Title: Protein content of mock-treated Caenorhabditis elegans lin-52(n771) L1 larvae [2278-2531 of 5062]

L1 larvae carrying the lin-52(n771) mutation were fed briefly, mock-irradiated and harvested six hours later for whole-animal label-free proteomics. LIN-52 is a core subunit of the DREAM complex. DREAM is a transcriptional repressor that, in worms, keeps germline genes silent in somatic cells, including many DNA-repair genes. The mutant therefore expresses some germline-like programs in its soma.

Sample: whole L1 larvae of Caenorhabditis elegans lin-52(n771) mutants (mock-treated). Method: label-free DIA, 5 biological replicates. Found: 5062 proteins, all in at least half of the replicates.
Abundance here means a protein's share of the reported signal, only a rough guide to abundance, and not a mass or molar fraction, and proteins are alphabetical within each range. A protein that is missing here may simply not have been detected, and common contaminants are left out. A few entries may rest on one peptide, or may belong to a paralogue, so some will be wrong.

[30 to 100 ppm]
• aakg-1 (AMP-Activated protein Kinase Gamma subunit)
• abi-1 (ABl Interactor homolog)
• ace-3 (Carboxylic ester hydrolase)
• acl-7 (ACyLtransferase-like)
• acox-1.2/acox-1.1 (Acyl-coenzyme A oxidase acox-1.2)
• acp-5 (ACid Phosphatase family)
• afd-1 (AFaDin (Actin filament binding protein) homolog)
• agt-1 (AlkylGuanine DNA alkylTransferase)
• alh-10 (ALdehyde deHydrogenase)
• alh-11 (ALdehyde deHydrogenase)
• aman-2 (Alpha-mannosidase)
• apd-3 (AP-3 complex subunit delta)
• aps-3 (AdaPtin, Small chain (Clathrin associated complex))
• aqp-8 (AQuaPorin or aquaglyceroporin related)
• arp-11 (Actin-Related Proteins)
• B0281.3 (RING-type domain-containing protein)
• B0511.7 (FHA domain-containing protein)
• bmk-1 (Kinesin-like protein)
• bpl-1 (Biotin Protein Ligase)
• C01B10.6 (EGF-like domain-containing protein)
• C01G5.5 (NADP-dependent oxidoreductase domain-containing protein)
• C04F12.1 (Piwi domain-containing protein)
• C09F5.1 (BRICHOS domain-containing protein C09F5.1)
• C15C7.4 (Activin_recp domain-containing protein)
• C23G10.8 (NADAR domain-containing protein)
• C25F9.11 (PH domain-containing protein)
• C25H3.14 (Acyl-coenzyme A thioesterase 13)
• C29F3.7 (CUB-like domain-containing protein)
• C37H5.13 (Acyl-coenzyme A thioesterase 8)
• C39D10.8 (DUF4440 domain-containing protein)
• C44E4.5 (NudC domain-containing protein 1)
• C49H3.9 (C3HC-type domain-containing protein)
• C50D2.9 ([acyl-carrier-protein] S-malonyltransferase)
• C51E3.9 (Methyltransf_11 domain-containing protein)
• C52B9.4 (GOST seven transmembrane domain-containing protein)
• C55A6.6 (DeHydrogenases, Short chain)
• cdf-2 (Cation Diffusion Facilitator family)
• CELE_D2013.6 (GRAM domain-containing protein)
• CELE_E01A2.5 (Diphthine--ammonia ligase)
• CELE_E03H4.8 (COPA/B second beta-propeller domain-containing protein)
• CELE_F02E9.1 (Vacuolar ATPase assembly protein VMA22)
• CELE_F08F8.9 (Uncharacterized protein)
• CELE_F10D7.5 (RING-type E3 ubiquitin transferase)
• CELE_F11D5.1 (PH domain-containing protein)
• CELE_F16F9.3 (EF-hand domain-containing protein)
• CELE_F17C11.4 (OB domain-containing protein)
• CELE_F17C11.7 (Phosphatidylinositol glycan, class T)
• CELE_F18H3.1 (SPRY domain-containing protein 7)
• CELE_F23F1.4 (DUF7753 domain-containing protein)
• CELE_F25H8.2 (H/ACA ribonucleoprotein complex non-core subunit NAF1)
• CELE_F29C6.1 (TCTP domain-containing protein)
• CELE_F32E10.5 (Tudor domain-containing protein)
• CELE_F35A5.1 (Titin-like)
• CELE_F35B12.3 (Prion-like-(Q/N-rich)-domain-bearing protein)
• CELE_F35D11.5 (Cytochrome c oxidase assembly factor 3)
• CELE_F37H8.3 (HAD family phosphatase)
• CELE_F38B6.4 (Trifunctional purine biosynthetic protein adenosine-3)
• CELE_F42A6.6 (Hikeshi-like domain-containing protein)
• CELE_F42F12.4 (1,2-dihydroxy-3-keto-5-methylthiopentene dioxygenase)
• CELE_F46B6.6 (Tr-type G domain-containing protein)
• CELE_F48E8.2 (E2F-associated phosphoprotein)
• CELE_F52C12.2 (Probable ribosome biogenesis protein CELE_F52C12.2)
• CELE_F54B3.1 (Protein SZT2)
• CELE_F54D5.15 (ZM domain-containing protein)
• CELE_F55D12.2 (CRAL-TRIO domain-containing protein)
• CELE_F55F3.2 (Carboxylic ester hydrolase)
• CELE_F56A11.5 (MOSC domain-containing protein)
• CELE_F56C9.10 (BCAS3 WD40 domain-containing protein)
• CELE_F57B10.8 (Activator of basal transcription 1)
• CELE_F58B4.3 (UPAR/Ly6 domain-containing protein)
• CELE_F59E12.9 (TFIIS central domain-containing protein)
• CELE_H06I04.6 (CX domain-containing protein)
• CELE_H20J04.4 (RNA helicase)
• CELE_H28G03.1 (RRM domain-containing protein)
• CELE_K04G7.1 (Integrase zinc-binding domain-containing protein)
• CELE_K08E4.6 (GOLD domain-containing protein)
• CELE_K09A9.6 (Aspartyl/asparaginy/proline hydroxylase domain-containing protein)
• CELE_K09E9.3 (Uncharacterized protein)
• CELE_M01F1.4 (Transmembrane protein 245)
• CELE_M4.1 (FHA domain-containing protein)
• CELE_R03H10.1 (F-box associated domain-containing protein)
• CELE_R03H10.7 (Replication protein A OB domain-containing protein)
• CELE_R05F9.9 (MSP domain-containing protein)
• CELE_R07E4.5 (VWFA domain-containing protein)
• CELE_T01D3.3 (Thyroglobulin type-1 domain-containing protein)
• CELE_T05F1.11 (protein-disulfide reductase)
• CELE_T10H9.8 (EF-hand domain-containing protein)
• CELE_T16G1.7 (CHK kinase-like domain-containing protein)
• CELE_T16G1.9 (EIF3k)
• CELE_T20D3.3 (Cytochrome Oxidase Assembly subunits)
• CELE_T22H9.1 (rRNA biogenesis protein RRP36)
• CELE_T24C12.3 (Carbohydrate kinase PfkB domain-containing protein)
• CELE_T26A8.4 (C3H1-type domain-containing protein)
• CELE_T27A3.6 (Molybdopterin synthase catalytic subunit)
• CELE_W04A4.5 (INTegrator complex Subunit homolog)
• CELE_W06A7.2 (Uncharacterized protein)
• CELE_W09B6.4 (Elongator complex protein 5)
• CELE_W10C8.4 (Glutathione S-transferase)
• CELE_Y119D3B.21 (Protein KRI1 homolog)
• CELE_Y17G7B.10 (NAD kinase 2, mitochondrial)
• CELE_Y39A3CL.4 (TLDc domain-containing protein)
• CELE_Y39B6A.1 (Histidine-rich glycoprotein-like)
• CELE_Y40B1A.3 (WW domain-containing protein)
• CELE_Y41E3.7 (Golgi resident protein GCP60)
• CELE_Y43F4A.3 (Nanos-type domain-containing protein)
• CELE_Y48A5A.3 (Ubiquinol-cytochrome-c reductase complex assembly factor 2)
• CELE_Y48E1B.2 (G domain-containing protein)
• CELE_Y48E1C.4 (SnoaL-like domain-containing protein)
• CELE_Y53C10A.6 (Uncharacterized protein)
• CELE_Y54G2A.26 (Histone acetyltransferase)
• CELE_Y55F3AM.9 (Ubiquitin carboxyl-terminal hydrolase)
• CELE_Y62F5A.9 (Uncharacterized protein)
• CELE_Y69A2AR.21 (Coiled-coil domain-containing protein 12)
• CELE_Y71F9B.9 (3-hydroxyacyl-CoA dehydrogenase)
• CELE_Y75B8A.14 (GPN-loop GTPase 3)
• CELE_Y92H12A.4 (SOSS complex subunit A homolog)
• CELE_ZK822.2 (SXP/RAL-2 family protein Ani s 5-like cation-binding domain-containing protein)
• CELE_ZK858.6 (Transmembrane 9 superfamily member)
• CELE_ZK858.7 (tRNA (adenine(58)-N(1))-methyltransferase non-catalytic subunit TRM6)
• cfp-1 (CXXC-type zinc finger protein 1)
• cgr-1 (CRAL/TRIO and GOLD domain suppressor of activated Ras)
• clec-265 (C-type LECtin)
• clec-42 (C-type LECtin)
• col-166 (COLlagen)
• cpsf-4 (Cleavage and Polyadenylation Specificity Factor)
• crn-2 (Cell death-related nuclease 2)
• ctsa-2 (Carboxypeptidase)
• cyn-16 (CYclophyliN)
• cyp-25a2 (CYtochrome P450 family)
• deps-1 (P-granule-associated protein deps-1)
• dhs-1 (DeHydrogenases, Short chain)
• dip-2 (Disco-Interacting Protein 2 homolog)
• dnj-15 (DNaJ domain (Prokaryotic heat shock protein))
• drap-1 (DRAP1 corepressor homolog)
• drd-5 (Dietary restriction down regulated)
• dsbn-1 (Dysbindin protein homolog)
• ech-8 (Enoyl-CoA Hydratase)
• eea-1 (EEA1)
• egl-18 (Putative transcription factor egl-18)
• ego-2 (Enhancer of Glp-One (Glp-1))
• emc-3 (ER membrane protein complex subunit 3)
• erh-2 (Enhancer of rudimentary homolog 2)
• ero-1 (Endoplasmic Reticulum Oxidase)
• erp-1 (Endophilin-Related Protein)
• ethe-1 (ETHE1 (Human ETHylmalonic Encephalopathy) homolog)
• exos-8 (EXOSome (Multiexonuclease complex) component)
• F15G9.1 (Uncharacterized protein F15G9.1)
• far-8 (Fatty Acid/Retinol binding protein)
• frl-1 (FRL (Formin Related gene in Leukocytes) homolog)
• gln-1 (GLutamiNe synthetase (Glutamate-ammonia ligase))
• glna-1 (GLutamiNAse)
• gly-4 (Polypeptide N-acetylgalactosaminyltransferase 4)
• grd-3 (GRounDhog (Hedgehog-like family))
• grsp-3 (Glycine Rich Secreted Protein)
• gst-43 (Glutathione S-Transferase)
• ham-3 (SWI/SNF chromatin-remodeling accessory subunit 1)
• hda-10 (Histone deacetylase)
• hex-2 (HEXosaminidase)
• hgap-1 (Heterodimeric GTPase Activating Protein subunit)
• hpo-5 (GPI transamidase component PIG-S)
• hum-1 (Heavy chain, Unconventional Myosin)
• hxk-1 (Phosphotransferase)
• immp-2 (Inner Mitochondrial Membrane Protease)
• ipp-5 (Probable type I inositol 1,4,5-trisphosphate 5-phosphatase)
• jph-1 (JunctoPHilin)
• kcc-3 (Potassium/chloride cotransporter 3)
• kvs-5 (BTB domain-containing protein)
• let-355 (RNA helicase)
• lin-23 (F-box/WD repeat-containing protein lin-23)
• lmtr-5 (Late endosomal/lysosomal adaptor, Mapk (MAPK) and mToR (MTOR) activator homolog)
• lron-11 (1D304)
• lron-7 (ELRR (Extracellular Leucine-Rich Repeat) ONly)
• lsy-22 (STI1 domain-containing protein)
• ltd-1 (Lim and transglutaminase domain protein ltd-1)
• madf-9 (MADF domain transcription factor)
• maph-1.3 (Microtubule-Associated Protein Homolog)
• mdf-2 (MAD (Yeast Mitosis arrest DeFicient) related)
• mif-4 (MIF (Macrophage migration Inhibitory Factor) related)
• mmab-1 (MethylMalonic Aciduria type B homolog)
• moc-1 (MOlybdenum Cofactor biosynthesis)
• mrp-1 (ABC-type glutathione-S-conjugate transporter)
• mrps-2 (Mitochondrial Ribosomal Protein, Small)
• mtk-1 (MTK1/MEKK4 homolog)
• ncap-1 (NeCAP (NECAP) endocytosis associated protein homolog)
• ndx-9 (NAD-capped RNA hydrolase ndx-9)
• nepr-1 (Nuclear envelope phosphatase-regulatory subunit 1 homolog)
• nkcc-1 (Na-K-Cl Cotransporter homolog)
• nlp-10 (Neuropeptide-Like Protein)
• nos-3 (NanOS related)
• nsy-1 (Mitogen-activated protein kinase kinase kinase nsy-1)
• oig-2 (One IG domain)
• paqr-1 (Progestin and adipoQ receptor-like protein 1)
• pgp-3 (Multidrug resistance protein pgp-3)
• pgrn-1 (ProGRaNulin homolog)
• phat-2 (PHAryngeal gland Toxin-related)
• pitr-1 (Phosphate transporter)
• pix-1 (PIX (PAK (p21-activated kinase) Interacting eXchange factor) homolog)
• pmp-3 (Peroxisomal Membrane Protein related)
• pmr-1 (Calcium-transporting ATPase)
• pqn-51 (Prion-like-(Q/N-rich)-domain-bearing protein)
• pqn-60 (Prion-like-(Q/N-rich)-domain-bearing protein)
• prx-3 (PeRoXisome assembly factor)
• pssy-1 (PhosphatidylSerine SYnthase)
• rab-14 (RAB family)
• rad-26 (Helicase ARIP4)
• rcor-1 (REST corepressor rcor-1)
• rgl-1 (Ral guanine nucleotide dissociation stimulator-like 1)
• rimb-1 (RIM Binding protein)
• rsd-3 (ENTH domain-containing protein)
• rskd-1 (Ribosomal protein S6 Kinase Delta homolog)
• sas-7 (Spindle assembly abnormal protein 7)
• scp-1 (SREBP Cleavage activating Protein (SCAP) homolog)
• sfxn-2 (Sideroflexin)
• skpo-3 (ShK domain and PerOxidase domain containing protein)
• skr-2 (Skp1-related protein)
• smg-4 (Suppressor with Morphological effect on Genitalia)
• smgl-1 (Neuroblastoma-amplified sequence)
• smp-1 (Semaphorin-1A)
• spin-1 (SPINster (Drosophila lysosomal permease) homolog)
• spp-8 (SaPosin-like Protein family)
• sptf-3 (Specificity protein transcription factor 3)
• taf-12 (Transcription initiation factor TFIID subunit 12)
• tag-260 (Interferon regulatory factor 2-binding protein 1 & 2 zinc finger domain-containing protein)
• tag-281 (Uncharacterized protein)
• tbc-16 (TBC (Tre-2/Bub2/Cdc16) domain family)
• tbc-17 (TBC (Tre-2/Bub2/Cdc16) domain family)
• tbc-7 (TBC (Tre-2/Bub2/Cdc16) domain family)
• tbc-9 (TBC (Tre-2/Bub2/Cdc16) domain family)
• TFIIE-alpha (TFIIE-alpha protein)
• tftc-1 (Transcription Factor ThreeC subunit (GTF3C homolog))
• tmd-2 (TropoMoDulin)
• trcs-2 (TRansport of membrane to Cell Surface)
• tre-1 (Trehalase)
• trpp-11 (TRansport Protein Particle)
• trpp-8 (Trafficking protein particle complex subunit 8)
• tsr-1 (Transporter of SR proteins)
• ttr-25 (TransThyretin-Related family domain)
• twk-49 (TWiK family of potassium channels)
• tyr-4 (TYRosinase)
• ubc-14 (UBiquitin Conjugating enzyme)
• ubh-3 (Ubiquitin carboxyl-terminal hydrolase)
• unc-101 (AP-1 complex subunit mu-1-I)
• unc-59 (Septin)
• unc-68 (Ryanodine receptor)
• uri-1 (URI (Unconventional prefoldin RPB5 Interactor) homolog)
• uso-1 (USO1 (Yeast transport protein) homolog)
• usp-48 (Ubiquitin carboxyl-terminal hydrolase usp-48)
• vacl-14 (VAC (Yeast VACuole morphology)-Like)
• vps-37 (Related to yeast Vacuolar Protein Sorting factor)
• wdfy-3 (WD40 and FYVE domain protein)
• wrb-1 (WRB (Human W(Tryptophan)-Rich Basic nuclear protein) homolog)
• xpd-1 (XPD (Xeroderma Pigmentosum complementation group D) related)
• zfh-2 (Zinc Finger and Homeobox)
• znf-706 (Nx)